Title: GLYCTK, Glycerate kinase in Homo sapiens [Q8IVS8]

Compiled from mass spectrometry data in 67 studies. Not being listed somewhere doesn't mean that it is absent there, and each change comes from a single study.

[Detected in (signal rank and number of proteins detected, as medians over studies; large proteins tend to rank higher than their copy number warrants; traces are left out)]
- primary hepatocytes | no. 770 of 4900 (3 studies, 530 to 840)
- hepatocytes | no. 760 of 3500 (7 studies, 530 to 970)
- liver | no. 1000 of 4800 (18 studies, middle half 830 to 1200)
- jejunal enterocytes | no. 1300 of 6200 (1 study)
- hepatocyte spheroids | no. 1000 of 3200 (3 studies, 770 to 1300)
- liver spheroids | no. 1400 of 3700 (2 studies, 860 to 2000)
- jejunal mucosa | no. 2000 of 6400 (1 study)
- kidney tubules | no. 1800 of 5000 (1 study)
- kidney | no. 2000 of 4500 (3 studies, 1800 to 2500)
- HepaRG cells | no. 1500 of 2400 (1 study)
- kidney tubulointerstitium | no. 2600 of 6800 (1 study)
- induced hepatocytes | no. 2800 of 5900 (1 study)
- Caco-2 cells | no. 2700 of 5200 (1 study)
- adipocytes | no. 2100 of 3000 (1 study)
- VL-17A cells | no. 3100 of 6100 (1 study)
- kidney cortex | no. 3300 of 6200 (1 study)
- transplanted colon organoids | no. 3800 of 6700 (1 study)
- colon organoids | no. 4100 of 7400 (1 study)
- intestinal organoid monolayers (Homo sapiens with microbial community) | no. 3800 of 6300 (1 study)
- HepG2 cells | no. 4300 of 7800 (11 studies, middle half 3400 to 4600)
- metastatic pancreatic ductal adenocarcinoma tumor | no. 4600 of 7000 (1 study)
- 1321N1 cells | no. 5800 of 11000 (1 study)
- Huh7 cells | no. 6100 of 9800 (3 studies, 4700 to 6200)
- LS180 cells | no. 6800 of 11000 (1 study)
- MDA-MB-468 cells | no. 6900 of 11000 (1 study)
- HEK293 cells | no. 7400 of 11000 (1 study)

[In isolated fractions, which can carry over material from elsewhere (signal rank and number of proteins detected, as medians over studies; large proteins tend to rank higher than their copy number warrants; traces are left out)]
- liver, RIPA-insoluble fraction | no. 100 of 1600 (1 study)
- liver, low-speed pellet | no. 900 of 3600 (1 study)

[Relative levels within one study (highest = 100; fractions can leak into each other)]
- hepatocytes 100, Kupffer cells 6
- HepG2 cells 100, HuH-1 cells 80, HuH-6 cells 64, Hep3B cells 52, down to HLF cells 19
- HepG2 cells 100, HuH-1 cells 81, Huh-6 cells 64, Hep3B cells 52, down to HLF cells 19

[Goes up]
- human Calu-3 cells; SARS-CoV-2 infection (24 h) vs mock: 1.3-fold (n=3)
- differentiated epithelial cells of human colon organoids grown in vitro vs stem cells of human colon organoids grown in vitro; differentiated cells vs stem cells: 1.9-fold (n=3)
- human HCC827 lung adenocarcinoma cells; gefitinib-resistant HCC827/GR vs parental HCC827: quantified only in GR resistant (n=3)
- human HMC3 microglial cells; Torin2 (24 h) vs DMSO: 1.6-fold (n=3)
- induced hepatocytes differentiated from human iPSCs in culture vs human induced pluripotent stem cells; induced hepatocytes vs iPSCs, both control: quantified only in iHep control (n=5)
- human Ff-I01 iPSCs differentiated into hepatocyte-like cells in 2D culture; day 11 of differentiation vs day 0 iPSCs: 2.5-fold (n=3)
- human Ff-I01 iPSCs differentiated into hepatocyte-like cells in 2D culture; day 13 of differentiation vs day 0 iPSCs: 5.2-fold (n=3)
- human Ff-I01 iPSCs differentiated into hepatocyte-like cells in 2D culture; day 17 of differentiation vs day 0 iPSCs: 13-fold (n=2)
- human Ff-I01 iPSCs differentiated into hepatocyte-like cells in 2D culture; day 21 of differentiation vs day 0 iPSCs: 11-fold (n=3)
- human jejunal enteroids derived from adult stem cells; basal-out suspension culture vs Matrigel culture, both in differentiation medium for 6 days: quantified only in Basal-out enteroids (n=4)
- human jejunal enteroids derived from adult stem cells; apical-out suspension culture vs Matrigel culture, both in differentiation medium for 6 days: quantified only in Apical-out enteroids (n=4)
- human JMSU1 bladder cancer cells; erdafitinib-resistant vs parental: quantified only in resistant (n=3)
- laser-microdissected cells from formalin-fixed prostate tissue of a patient with signet ring cell carcinoma; signet ring carcinoma cells vs non-cancerous epithelial cells: quantified only in signet ring cells (n=3)

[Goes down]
- human C3A hepatocellular carcinoma cells; 3D culture vs 2D culture: 2-fold (n=3)
- liver tissue from patients with hepatocellular carcinoma; hepatocellular carcinoma tumor vs adjacent non-tumor tissue: 3.9-fold (n=124)
- formalin-fixed paraffin-embedded liver tissue from patients with hepatocellular carcinoma; lymphocyte-rich hepatocellular carcinoma vs adjacent normal tissue: 2.4-fold (n=13)
- immune cell-depleted cell pellets (tumor, hepatocyte and stromal cells) from liver tissue of patients with hepatocellular carcinoma; hepatocellular carcinoma tumor vs adjacent non-tumorous liver: 2.9-fold (n=29)
- RIPA-insoluble protein fraction of human liver tissue; severe alcohol-related hepatitis vs healthy liver: 5.8-fold (n=11)
- RIPA-insoluble protein fraction of human liver tissue; severe alcohol-related hepatitis vs alcohol-related cirrhosis: 2.7-fold (n=11)
- in vitro differentiated human SGBS adipocytes; 10 µM TBBPA vs DMSO (8 days): 2.2-fold (n=4)
- in vitro differentiated human SGBS adipocytes; 10 µM TCBPA vs DMSO (8 days): 1.5-fold (n=4)
- tissue-engineered human veins; reconditioning with whole blood vs decellularized: 1.4-fold (n=15)

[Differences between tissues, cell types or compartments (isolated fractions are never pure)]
- Homo sapiens; liver sinusoidal endothelial cells vs hepatocytes: quantified only in Hepatocytes (n=3)